## Proteome changes in human pancreatic cancer cells after 5 days of the ZBTB11 degrader JWJ-01-306 (rows 1–314 of 629)

ZBTB11 is a C2H2 zinc finger transcription factor that drives nuclear genes for the mitochondrial ribosome and the electron transport chain. JWJ-01-306 is a molecular glue degrader designed to remove ZBTB11 from cells. Pancreatic cancer cells that become resistant to K-Ras inhibition rely on oxidative phosphorylation. Here, human pancreatic ductal adenocarcinoma cells were treated with JWJ-01-306 or DMSO vehicle for 5 days and their whole-cell proteomes compared.

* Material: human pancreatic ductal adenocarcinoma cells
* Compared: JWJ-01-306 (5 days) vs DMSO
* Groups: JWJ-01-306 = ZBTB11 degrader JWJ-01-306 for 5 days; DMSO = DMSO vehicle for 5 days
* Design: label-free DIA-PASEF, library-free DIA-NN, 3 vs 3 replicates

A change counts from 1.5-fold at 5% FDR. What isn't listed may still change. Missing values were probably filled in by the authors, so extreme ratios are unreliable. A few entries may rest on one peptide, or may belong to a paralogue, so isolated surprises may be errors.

Of 6679 proteins tested, 437 were higher and 192 lower in “JWJ-01-306” than in “DMSO”.

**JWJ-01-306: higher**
gene_name,protein_name,fold,same_direction_in,q
RAB3B,Ras-related protein Rab-3B,8-fold,3/3,0.05
MPV17L2,Mpv17-like protein 2,6.5-fold,3/3,0.0001
GALNT11,Polypeptide N-acetylgalactosaminyltransferase 11,6.1-fold,3/3,0.005
FKBP7,Peptidyl-prolyl cis-trans isomerase FKBP7,6-fold,3/3,0.0001
NIBAN1,Protein Niban 1,4.9-fold,3/3,1e-06
MSMO1,Methylsterol monooxygenase 1,4.2-fold,3/3,0.0005
CDA,Cytidine deaminase,4-fold,3/3,0.0004
HSPA5,Endoplasmic reticulum chaperone BiP,3.9-fold,3/3,8e-07
DHCR7,7-dehydrocholesterol reductase,3.8-fold,3/3,2e-06
FKBP14,Peptidyl-prolyl cis-trans isomerase FKBP14,3.8-fold,3/3,9e-06
ALDOC,Fructose-bisphosphate aldolase C,3.6-fold,3/3,1e-06
PRMT2,Protein arginine N-methyltransferase 2,3.6-fold,3/3,0.002
CTH,Cystathionine gamma-lyase,3.4-fold,3/3,8e-07
ASS1,Argininosuccinate synthase,3.4-fold,3/3,8e-07
FDFT1,Squalene synthase,3.4-fold,3/3,5e-06
ARG2,"Arginase-2, mitochondrial",3.2-fold,3/3,2e-05
EBP,"3-beta-hydroxysteroid-Delta(8),Delta(7)-isomerase",3.2-fold,3/3,0.0001
SCD,Stearoyl-CoA desaturase,3.2-fold,3/3,1e-05
ARF4,ADP-ribosylation factor 4,3.2-fold,3/3,7e-05
NOS1AP,Carboxyl-terminal PDZ ligand of neuronal nitric oxide synthase protein,3.1-fold,3/3,0.01
IDI1,Isopentenyl-diphosphate Delta-isomerase 1,3.1-fold,3/3,5e-06
MVK,Mevalonate kinase,3.1-fold,3/3,3e-05
FASN,Fatty acid synthase,3-fold,3/3,8e-07
EMC9,ER membrane protein complex subunit 9,3-fold,3/3,0.0006
YIF1A,Protein YIF1A,2.9-fold,3/3,0.0002
YIPF6,Protein YIPF6,2.9-fold,3/3,7e-06
GOLM2,Protein GOLM2,2.9-fold,3/3,3e-05
BTN3A3,Butyrophilin subfamily 3 member A3,2.9-fold,3/3,0.0005
PDXDC1,Pyridoxal-dependent decarboxylase domain-containing protein 1,2.8-fold,3/3,9e-07
KLC4,Kinesin light chain 4,2.8-fold,3/3,1e-05
RAB18,Ras-related protein Rab-18,2.8-fold,3/3,1e-06
FDPS,Farnesyl pyrophosphate synthase,2.8-fold,3/3,2e-06
EIF2AK3,Eukaryotic translation initiation factor 2-alpha kinase 3,2.8-fold,3/3,0.0001
TTC39A,Tetratricopeptide repeat protein 39A,2.8-fold,3/3,0.0008
DHCR24,Delta(24)-sterol reductase,2.7-fold,3/3,5e-06
MANF,Mesencephalic astrocyte-derived neurotrophic factor,2.7-fold,3/3,1e-06
SEC11C,Signal peptidase complex catalytic subunit SEC11C,2.7-fold,3/3,0.005
ERG28,Ergosterol biosynthetic protein 28 homolog,2.7-fold,3/3,0.0002
OGFOD2,2-oxoglutarate and iron-dependent oxygenase domain-containing protein 2,2.7-fold,3/3,0.03
ACSS2,"Acetyl-coenzyme A synthetase, cytoplasmic",2.7-fold,3/3,1e-06
PRXL2A,Peroxiredoxin-like 2A,2.6-fold,3/3,6e-06
HSP90B1,Endoplasmin,2.6-fold,3/3,9e-07
TMEM41B,Transmembrane protein 41B,2.6-fold,3/3,0.004
AKR1A1,Aldo-keto reductase family 1 member A1,2.6-fold,3/3,1e-06
PPP1R13L,RelA-associated inhibitor,2.6-fold,3/3,0.03
SLC17A5,Sialin,2.5-fold,3/3,0.0001
ACSS1,"Acetyl-coenzyme A synthetase 2-like, mitochondrial",2.5-fold,3/3,3e-05
DNAJC3,DnaJ homolog subfamily C member 3,2.5-fold,3/3,2e-06
P4HB,Protein disulfide-isomerase,2.5-fold,3/3,1e-06
HMGCS1,"Hydroxymethylglutaryl-CoA synthase, cytoplasmic",2.5-fold,3/3,2e-05
AGPAT4,1-acyl-sn-glycerol-3-phosphate acyltransferase delta,2.5-fold,3/3,0.008
GOLIM4,Golgi integral membrane protein 4,2.4-fold,3/3,6e-06
CYP4F11,Cytochrome P450 4F11,2.4-fold,3/3,0.003
LYSMD3,LysM and putative peptidoglycan-binding domain-containing protein 3,2.4-fold,3/3,0.0003
GOLGA1,Golgin subfamily A member 1,2.4-fold,3/3,0.0007
GFPT2/GFPT1,Glutamine--fructose-6-phosphate aminotransferase [isomerizing] 2,2.4-fold,3/3,2e-05
PRRC1,Protein PRRC1,2.4-fold,3/3,1e-06
AKR1C2,Aldo-keto reductase family 1 member C2,2.4-fold,3/3,0.0001
CLU,Clusterin,2.4-fold,3/3,0.003
ZNRD2,Protein ZNRD2,2.4-fold,3/3,5e-06
MVD,Diphosphomevalonate decarboxylase,2.3-fold,3/3,7e-06
SAT2,Thialysine N-epsilon-acetyltransferase,2.3-fold,3/3,2e-05
RAB33B,Ras-related protein Rab-33B,2.3-fold,3/3,9e-06
GFPT1,Glutamine--fructose-6-phosphate aminotransferase [isomerizing] 1,2.3-fold,3/3,1e-06
SLC67A1,Solute carrier family 67 member A1,2.3-fold,3/3,0.0002
TMUB2,Transmembrane and ubiquitin-like domain-containing protein 2,2.3-fold,3/3,0.0003
WBP2,WW domain-binding protein 2,2.3-fold,3/3,0.0002
CALU,Calumenin,2.3-fold,3/3,5e-06
TRIM16,Tripartite motif-containing protein 16,2.2-fold,3/3,0.01
SEC11A,Signal peptidase complex catalytic subunit SEC11A,2.2-fold,3/3,0.0001
RDH11,Retinol dehydrogenase 11,2.2-fold,3/3,2e-06
GPX8,Probable glutathione peroxidase 8,2.2-fold,3/3,7e-06
APOL2,Apolipoprotein L2,2.2-fold,3/3,2e-05
GOSR2,Golgi SNAP receptor complex member 2,2.2-fold,3/3,0.0001
FAM3A,Protein FAM3A,2.2-fold,3/3,0.01
B4GALT7,"Beta-1,4-galactosyltransferase 7",2.2-fold,3/3,0.0003
IKBIP,Inhibitor of nuclear factor kappa-B kinase-interacting protein,2.2-fold,3/3,7e-06
PGM3,Phosphoacetylglucosamine mutase,2.2-fold,3/3,3e-06
EML1/EML2,Echinoderm microtubule-associated protein-like 1,2.2-fold,3/3,2e-05
HSD17B7,3-keto-steroid reductase/17-beta-hydroxysteroid dehydrogenase 7,2.2-fold,3/3,4e-05
KYAT1,Kynurenine--oxoglutarate transaminase 1,2.2-fold,3/3,5e-05
USP11,Ubiquitin carboxyl-terminal hydrolase 11,2.2-fold,3/3,3e-06
NRBF2,Nuclear receptor-binding factor 2,2.2-fold,3/3,0.002
UAP1L1,UDP-N-acetylhexosamine pyrophosphorylase-like protein 1,2.2-fold,3/3,7e-05
ZC2HC1A,Zinc finger C2HC domain-containing protein 1A,2.2-fold,3/3,0.0009
BPNT2,"Golgi-resident adenosine 3',5'-bisphosphate 3'-phosphatase",2.1-fold,3/3,3e-05
CSGALNACT2,Chondroitin sulfate N-acetylgalactosaminyltransferase 2,2.1-fold,3/3,0.03
SEC24A,Protein transport protein Sec24A,2.1-fold,3/3,4e-06
HYOU1,Hypoxia up-regulated protein 1,2.1-fold,3/3,2e-06
SFN,14-3-3 protein sigma,2.1-fold,3/3,0.0006
SEC61G,Protein transport protein Sec61 subunit gamma,2.1-fold,3/3,0.0006
ACSL1,Long-chain-fatty-acid--CoA ligase 1,2.1-fold,3/3,5e-06
THEM6,Protein THEM6,2.1-fold,3/3,2e-05
ENO2,Gamma-enolase,2.1-fold,3/3,3e-05
CALR,Calreticulin,2.1-fold,3/3,2e-06
PDIA4,Protein disulfide-isomerase A4,2.1-fold,3/3,2e-06
DAP,Death-associated protein 1,2.1-fold,3/3,0.0002
QPCTL,Glutaminyl-peptide cyclotransferase-like protein,2.1-fold,3/3,3e-05
CTSL,Procathepsin L,2.1-fold,3/3,2e-05
IGF2R,Cation-independent mannose-6-phosphate receptor,2.1-fold,3/3,2e-06
TIMP2,Metalloproteinase inhibitor 2,2.1-fold,3/3,0.0003
SEC22B,Vesicle-trafficking protein SEC22b,2.1-fold,3/3,2e-06
GOLPH3,Golgi phosphoprotein 3,2.1-fold,3/3,9e-05
TFPI,Tissue factor pathway inhibitor,2.1-fold,3/3,5e-05
GOLGA5,Golgin subfamily A member 5,2.1-fold,3/3,3e-06
SPRYD7,SPRY domain-containing protein 7,2.1-fold,3/3,0.0005
SIL1,Nucleotide exchange factor SIL1,2-fold,3/3,0.0005
BSDC1,BSD domain-containing protein 1,2-fold,3/3,8e-05
TMF1,TATA element modulatory factor,2-fold,3/3,0.0001
DYM,Dymeclin,2-fold,3/3,0.003
FAM114A1,Protein NOXP20,2-fold,3/3,5e-06
NHLRC3,NHL repeat-containing protein 3,2-fold,3/3,0.0001
PAPSS2,Bifunctional 3'-phosphoadenosine 5'-phosphosulfate synthase 2,2-fold,3/3,0.002
PRKACG,cAMP-dependent protein kinase catalytic subunit gamma,2-fold,3/3,0.03
RABAC1,Prenylated Rab acceptor protein 1,2-fold,3/3,0.0001
TMEM263,Transmembrane protein 263,2-fold,3/3,0.0003
ARL1,ADP-ribosylation factor-like protein 1,2-fold,3/3,7e-05
HKDC1,Hexokinase HKDC1,2-fold,3/3,1e-05
KIF1A,Kinesin-like protein KIF1A,2-fold,3/3,5e-05
SLC1A4,Neutral amino acid transporter A,2-fold,3/3,0.009
PNPLA2,Patatin-like phospholipase domain-containing protein 2,2-fold,3/3,5e-05
TMUB1,Transmembrane and ubiquitin-like domain-containing protein 1,2-fold,3/3,8e-05
GPR107,Protein GPR107,2-fold,3/3,0.0002
PDE4DIP,Myomegalin,2-fold,3/3,0.0006
LPIN1,Phosphatidate phosphatase LPIN1,2-fold,3/3,0.0003
SEC62,Translocation protein SEC62,2-fold,3/3,2e-05
FAM3C,Protein FAM3C,2-fold,3/3,5e-05
GMPPB,Mannose-1-phosphate guanylyltransferase catalytic subunit beta,2-fold,3/3,6e-05
LSS,Lanosterol synthase,2-fold,3/3,3e-06
PPM1H,Protein phosphatase 1H,2-fold,3/3,0.01
GOSR1,Golgi SNAP receptor complex member 1,2-fold,3/3,0.001
DNAJB4,DnaJ homolog subfamily B member 4,2-fold,3/3,6e-05
PBXIP1,Pre-B-cell leukemia transcription factor-interacting protein 1,2-fold,3/3,5e-06
GBF1,Golgi-specific brefeldin A-resistance guanine nucleotide exchange factor 1,1.9-fold,3/3,5e-06
SLC35E1,Solute carrier family 35 member E1,1.9-fold,3/3,0.0002
MGAT2,"Alpha-1,6-mannosyl-glycoprotein 2-beta-N-acetylglucosaminyltransferase",1.9-fold,3/3,0.0001
PSAT1,Phosphoserine aminotransferase,1.9-fold,3/3,2e-05
JTB,Protein JTB,1.9-fold,3/3,5e-05
RAB4B,Ras-related protein Rab-4B,1.9-fold,3/3,0.0007
CYP51A1,Lanosterol 14-alpha demethylase,1.9-fold,3/3,4e-05
PGRMC1,Membrane-associated progesterone receptor component 1,1.9-fold,3/3,2e-05
PTGDS,Prostaglandin-H2 D-isomerase,1.9-fold,3/3,0.003
NAGK,N-acetyl-D-glucosamine kinase,1.9-fold,3/3,6e-06
GARS1,Glycine--tRNA ligase,1.9-fold,3/3,9e-06
FAM177A1,Protein FAM177A1,1.9-fold,3/3,8e-05
COG2,Conserved oligomeric Golgi complex subunit 2,1.9-fold,3/3,2e-05
TMEM167A,Protein kish-A,1.9-fold,3/3,0.002
PHGDH,D-3-phosphoglycerate dehydrogenase,1.9-fold,3/3,2e-05
PDP2,"[Pyruvate dehydrogenase [acetyl-transferring]]-phosphatase 2, mitochondrial",1.9-fold,3/3,0.004
HK2,Hexokinase-2,1.9-fold,3/3,0.0001
SLC4A7,Sodium bicarbonate cotransporter 3,1.9-fold,3/3,7e-05
DERL1,Derlin-1,1.9-fold,3/3,6e-06
ARF1,ADP-ribosylation factor 1,1.9-fold,3/3,0.009
P4HA1,Prolyl 4-hydroxylase subunit alpha-1,1.9-fold,3/3,7e-06
TMX2,Thioredoxin-related transmembrane protein 2,1.9-fold,3/3,0.0004
CHM,Rab proteins geranylgeranyltransferase component A 1,1.9-fold,3/3,0.0009
TMEM230,Transmembrane protein 230,1.9-fold,3/3,0.02

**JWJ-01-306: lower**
symbol,description,fold,same_direction_in,q
ALDH2,"Aldehyde dehydrogenase, mitochondrial",8.3-fold,3/3,9e-06
SSBP4/SSBP3,Single-stranded DNA-binding protein 4,6.7-fold,3/3,0.04
ARPIN,Arpin,5.7-fold,3/3,0.01
AFG1L,AFG1-like ATPase,5.2-fold,3/3,0.002
TMEM223,Transmembrane protein 223,5.1-fold,3/3,0.001
WIZ,Protein Wiz,4.9-fold,3/3,0.002
ZFP91,E3 ubiquitin-protein ligase ZFP91,4.5-fold,3/3,0.004
SS18L2,SS18-like protein 2,4.1-fold,3/3,0.01
SLC2A10,"Solute carrier family 2, facilitated glucose transporter member 10",4-fold,3/3,0.02
GMEB2,Glucocorticoid modulatory element-binding protein 2,3.9-fold,3/3,0.03
WRAP73,WD repeat-containing protein WRAP73,3.9-fold,3/3,0.03
ZMYM2,Zinc finger MYM-type protein 2,3.6-fold,3/3,0.0002
DYNC2I2,Cytoplasmic dynein 2 intermediate chain 2,3.6-fold,3/3,0.04
TTF1,Transcription termination factor 1,3.5-fold,3/3,0.0003
ZBTB21,Zinc finger and BTB domain-containing protein 21,3.4-fold,3/3,0.0003
NAF1,H/ACA ribonucleoprotein complex non-core subunit NAF1,3.3-fold,3/3,0.0009
MCRIP2,MAPK regulated corepressor interacting protein 2,3.2-fold,3/3,0.008
SSBP3,Single-stranded DNA-binding protein 3,2.8-fold,3/3,0.0006
LPP,Lipoma-preferred partner,2.8-fold,3/3,1e-06
DTWD1,tRNA-uridine aminocarboxypropyltransferase 1,2.6-fold,3/3,0.002
EHMT2,Histone-lysine N-methyltransferase EHMT2,2.6-fold,3/3,0.002
RASSF2/RASSF4,Ras association domain-containing protein 2,2.5-fold,3/3,0.04
LPXN,Leupaxin,2.5-fold,3/3,0.02
TRIM14,Tripartite motif-containing protein 14,2.4-fold,3/3,0.007
MED28,Mediator of RNA polymerase II transcription subunit 28,2.4-fold,3/3,0.003
SCPEP1,Retinoid-inducible serine carboxypeptidase,2.4-fold,3/3,0.0008
TLE2,Transducin-like enhancer protein 2,2.3-fold,3/3,0.002
DBP,D site-binding protein,2.2-fold,3/3,0.004
KCTD2,BTB/POZ domain-containing protein KCTD2,2.2-fold,3/3,0.01
BNIP3L,BCL2/adenovirus E1B 19 kDa protein-interacting protein 3-like,2.2-fold,3/3,0.001
TK2,"Thymidine kinase 2, mitochondrial",2.2-fold,3/3,0.0005
SP2,Transcription factor Sp2,2.2-fold,3/3,0.009
UNC93B1,Protein unc-93 homolog B1,2.1-fold,3/3,0.002
AMMECR1,Nuclear protein AMMECR1,2.1-fold,3/3,0.003
ZNF428,Zinc finger protein 428,2.1-fold,3/3,0.0001
SDHAF3,"Succinate dehydrogenase assembly factor 3, mitochondrial",2.1-fold,3/3,0.02
ACAD10,Acyl-CoA dehydrogenase family member 10,2.1-fold,3/3,0.0001
SIVA1,Apoptosis regulatory protein Siva,2-fold,3/3,0.01
COX6A1,"Cytochrome c oxidase subunit 6A1, mitochondrial",2-fold,3/3,0.001
BCL7C,B-cell CLL/lymphoma 7 protein family member C,2-fold,3/3,0.001
DPP7,Dipeptidyl peptidase 2,2-fold,3/3,2e-05
TRIP6,Thyroid receptor-interacting protein 6,2-fold,3/3,7e-06
SYF2,Pre-mRNA-splicing factor SYF2,1.9-fold,3/3,0.0003
RMI2,RecQ-mediated genome instability protein 2,1.9-fold,3/3,0.003
NDUFA6,NADH dehydrogenase [ubiquinone] 1 alpha subcomplex subunit 6,1.9-fold,3/3,0.001
DHX40,Probable ATP-dependent RNA helicase DHX40,1.9-fold,3/3,0.002
IFITM3,Interferon-induced transmembrane protein 3,1.9-fold,3/3,0.009
ZNF644,Zinc finger protein 644,1.9-fold,3/3,0.004
VWA8,von Willebrand factor A domain-containing protein 8,1.9-fold,3/3,7e-05
MTRF1L,"Peptide chain release factor 1-like, mitochondrial",1.9-fold,3/3,0.0005
TSR3,18S rRNA aminocarboxypropyltransferase,1.9-fold,3/3,0.02
MTFMT,"Methionyl-tRNA formyltransferase, mitochondrial",1.9-fold,3/3,0.0008
ENDOG,"Endonuclease G, mitochondrial",1.9-fold,3/3,8e-05
LDB1,LIM domain-binding protein 1,1.9-fold,3/3,0.001
CRIP2,Cysteine-rich protein 2,1.9-fold,3/3,7e-06
TMEM41A,Transmembrane protein 41A,1.9-fold,3/3,0.02
CTSH,Pro-cathepsin H,1.9-fold,3/3,0.001
GPR39,G-protein coupled receptor 39,1.8-fold,3/3,0.009
EHMT1,Histone-lysine N-methyltransferase EHMT1,1.8-fold,3/3,0.0007
ANKRD40,Ankyrin repeat domain-containing protein 40,1.8-fold,3/3,0.005
COQ3,"Ubiquinone biosynthesis O-methyltransferase, mitochondrial",1.8-fold,3/3,0.001
COX7A2L,"Cytochrome c oxidase subunit 7A2-like, mitochondrial",1.8-fold,3/3,0.001
NUDT16L1,Tudor-interacting repair regulator protein,1.8-fold,3/3,0.002
NEBL,Nebulette,1.8-fold,3/3,0.003
CA11,Carbonic anhydrase-related protein 11,1.8-fold,3/3,0.02
ATF7,Cyclic AMP-dependent transcription factor ATF-7,1.8-fold,3/3,0.003
POP5,Ribonuclease P/MRP protein subunit POP5,1.8-fold,3/3,0.009
SLC4A2,Anion exchange protein 2,1.8-fold,3/3,5e-05
PPIL4,Peptidyl-prolyl cis-trans isomerase-like 4,1.8-fold,3/3,3e-05
C8orf82,UPF0598 protein C8orf82,1.8-fold,3/3,2e-05
IREB2,Iron-responsive element-binding protein 2,1.8-fold,3/3,0.04
POMK,Protein O-mannose kinase,1.7-fold,3/3,0.006
AGK,"Acylglycerol kinase, mitochondrial",1.7-fold,3/3,7e-06
GNG10,Guanine nucleotide-binding protein G(I)/G(S)/G(O) subunit gamma-10,1.7-fold,3/3,0.0007
PLSCR1,Phospholipid scramblase 1,1.7-fold,3/3,0.02
CPNE7,Copine-7,1.7-fold,3/3,0.001
RBM3,RNA-binding protein 3,1.7-fold,3/3,8e-05
CDC42EP3,Cdc42 effector protein 3,1.7-fold,3/3,0.0009
TLE5,TLE family member 5,1.7-fold,3/3,0.0005
UNG,Uracil-DNA glycosylase,1.7-fold,3/3,0.001
ERF,ETS domain-containing transcription factor ERF,1.7-fold,3/3,0.005
NFU1,"NFU1 iron-sulfur cluster scaffold homolog, mitochondrial",1.7-fold,3/3,1e-05
TFAP2A,Transcription factor AP-2-alpha,1.7-fold,3/3,2e-05
BCORL1,BCL-6 corepressor-like protein 1,1.7-fold,3/3,0.04
ZDHHC8,Palmitoyltransferase ZDHHC8,1.7-fold,3/3,0.02
TEFM,"Transcription elongation factor, mitochondrial",1.7-fold,3/3,0.003
CYP27C1,Cytochrome P450 27C1,1.7-fold,3/3,0.0007
CPT1A,"Carnitine O-palmitoyltransferase 1, liver isoform",1.7-fold,3/3,0.0002
NAB2,NGFI-A-binding protein 2,1.7-fold,3/3,0.007
PTGR3,Prostaglandin reductase 3,1.7-fold,3/3,0.0001
TAGLN,Transgelin,1.7-fold,3/3,5e-05
TNS3,Tensin-3,1.7-fold,3/3,1e-05
ACSF3,"Malonate--CoA ligase ACSF3, mitochondrial",1.7-fold,3/3,0.0002
DNMT3A,DNA (cytosine-5)-methyltransferase 3A,1.7-fold,3/3,0.04
RFXAP,Regulatory factor X-associated protein,1.7-fold,3/3,0.007
ATPAF1,ATP synthase mitochondrial F1 complex assembly factor 1,1.7-fold,3/3,8e-05
TMA16,Translation machinery-associated protein 16,1.7-fold,3/3,0.0002
COQ6,"Ubiquinone biosynthesis monooxygenase COQ6, mitochondrial",1.7-fold,3/3,0.001
NME6,Nucleoside diphosphate kinase 6,1.7-fold,3/3,0.003
INTS12,Integrator complex subunit 12,1.7-fold,3/3,0.002
ARRDC1,Arrestin domain-containing protein 1,1.7-fold,3/3,0.003
ZNF217,Zinc finger protein 217,1.7-fold,3/3,0.0002
GNAZ,Guanine nucleotide-binding protein G(z) subunit alpha,1.6-fold,3/3,0.002
ITK,Tyrosine-protein kinase ITK/TSK,1.6-fold,3/3,0.003
TAF7,Transcription initiation factor TFIID subunit 7,1.6-fold,3/3,0.002
HAT1,Histone acetyltransferase type B catalytic subunit,1.6-fold,3/3,4e-05
MVP,Major vault protein,1.6-fold,3/3,2e-05
THNSL1,Threonine synthase-like 1,1.6-fold,3/3,5e-05
COX6B1,Cytochrome c oxidase subunit 6B1,1.6-fold,3/3,0.0001
ARL4C,ADP-ribosylation factor-like protein 4C,1.6-fold,3/3,0.0003
NLRX1,NLR family member X1,1.6-fold,3/3,5e-05
MLYCD,"Malonyl-CoA decarboxylase, mitochondrial",1.6-fold,3/3,0.002
KANK2,KN motif and ankyrin repeat domain-containing protein 2,1.6-fold,3/3,3e-05
ZBTB7A,Zinc finger and BTB domain-containing protein 7A,1.6-fold,3/3,0.0008
MKRN1,E3 ubiquitin-protein ligase makorin-1,1.6-fold,3/3,0.02
KDM4B,Lysine-specific demethylase 4B,1.6-fold,3/3,0.03
MT-ND5,NADH-ubiquinone oxidoreductase chain 5,1.6-fold,3/3,0.009
AHNAK,Neuroblast differentiation-associated protein AHNAK,1.6-fold,3/3,1e-05
MRPL30,Large ribosomal subunit protein uL30m,1.6-fold,3/3,0.001
IFT43,Intraflagellar transport protein 43 homolog,1.6-fold,3/3,0.03
PLD2,Phospholipase D2,1.6-fold,3/3,0.0003
GKAP1,G kinase-anchoring protein 1,1.6-fold,3/3,0.04
ZNF579,Zinc finger protein 579,1.6-fold,3/3,0.0001
IFT56,Intraflagellar transport protein 56,1.6-fold,3/3,0.02
COPRS,Coordinator of PRMT5 and differentiation stimulator,1.6-fold,3/3,0.005
D2HGDH,"D-2-hydroxyglutarate dehydrogenase, mitochondrial",1.6-fold,3/3,0.0005
COX7A2,"Cytochrome c oxidase subunit 7A2, mitochondrial",1.6-fold,3/3,0.0001
TAF4,Transcription initiation factor TFIID subunit 4,1.6-fold,3/3,0.004
RXRA/RXRB,Retinoic acid receptor RXR-alpha,1.6-fold,3/3,0.02
MIDEAS,Mitotic deacetylase-associated SANT domain protein,1.6-fold,3/3,0.0002
KRT19,"Keratin, type I cytoskeletal 19",1.6-fold,3/3,0.0003
KDM3B,Lysine-specific demethylase 3B,1.6-fold,3/3,3e-05
LRRC8C,Volume-regulated anion channel subunit LRRC8C,1.6-fold,3/3,0.0009
NIPSNAP3B,Protein NipSnap homolog 3B,1.6-fold,3/3,0.02
MRPL51,Large ribosomal subunit protein mL51,1.6-fold,3/3,0.02
EP300/CREBBP,Histone acetyltransferase p300,1.6-fold,3/3,0.0002
NUDT19,Acyl-coenzyme A diphosphatase NUDT19,1.6-fold,3/3,9e-05
COX5B,"Cytochrome c oxidase subunit 5B, mitochondrial",1.6-fold,3/3,2e-05
CALB2,Calretinin,1.6-fold,3/3,0.0002
MAP4K3,Mitogen-activated protein kinase kinase kinase kinase 3,1.6-fold,3/3,0.01
ACP2,Lysosomal acid phosphatase,1.6-fold,3/3,0.0005
METTL8,"tRNA N(3)-cytidine methyltransferase METTL8, mitochondrial",1.6-fold,3/3,0.01
EP400,E1A-binding protein p400,1.6-fold,3/3,0.0005
ABHD11,sn-1-specific diacylglycerol lipase ABHD11,1.6-fold,3/3,0.0003
SLC25A22,Mitochondrial glutamate carrier 1,1.6-fold,3/3,0.001
NDUFA12,NADH dehydrogenase [ubiquinone] 1 alpha subcomplex subunit 12,1.6-fold,3/3,0.001
SP3,Transcription factor Sp3,1.6-fold,3/3,0.03
KIF4A,Chromosome-associated kinesin KIF4A,1.6-fold,3/3,0.0008
GINS2,DNA replication complex GINS protein PSF2,1.6-fold,3/3,0.04
SMARCB1,SWI/SNF-related matrix-associated actin-dependent regulator of chromatin subfamily B member 1,1.6-fold,3/3,0.004
KCTD15,BTB/POZ domain-containing protein KCTD15,1.6-fold,3/3,0.002
HSDL2,Hydroxysteroid dehydrogenase-like protein 2,1.5-fold,3/3,4e-05
FUS,RNA-binding protein FUS,1.5-fold,3/3,0.0001
PYGO2,Pygopus homolog 2,1.5-fold,3/3,0.003
PCMTD2,Protein-L-isoaspartate O-methyltransferase domain-containing protein 2,1.5-fold,3/3,0.04
ACAD8,"Isobutyryl-CoA dehydrogenase, mitochondrial",1.5-fold,3/3,0.001
EPHB4,Ephrin type-B receptor 4,1.5-fold,3/3,0.01

Much of the rise is in sterol and fatty acid synthesis (MVK, IDI1, FDFT1, MSMO1, EBP, DHCR7, SCD, FASN), together with ER chaperones such as HSPA5, FKBP7 and FKBP14. Several zinc finger and chromatin proteins fall strongly (WIZ, ZFP91, ZBTB21, ZMYM2, ZNF644), which may reflect co-degradation by the glue compound rather than consequences of losing ZBTB11. ZBTB11 itself drops about twofold, with uneven depletion between replicates.